== XP_020930148.1 (myc box-dependent-interacting protein 1 isoform X34) in Sus scrofa ==

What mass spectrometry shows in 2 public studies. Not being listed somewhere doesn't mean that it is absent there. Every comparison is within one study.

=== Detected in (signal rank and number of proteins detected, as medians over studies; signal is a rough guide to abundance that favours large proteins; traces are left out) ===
- triceps brachii muscle: no. 72 of 950 (1 study)
- biceps femoris muscle: no. 77 of 910 (1 study)
- skeletal muscle (upper arm): no. 150 of 1600 (1 study)
- skeletal muscle (thigh): no. 160 of 1700 (1 study)
- muscle satellite cells: no. 1000 of 2700 (1 study)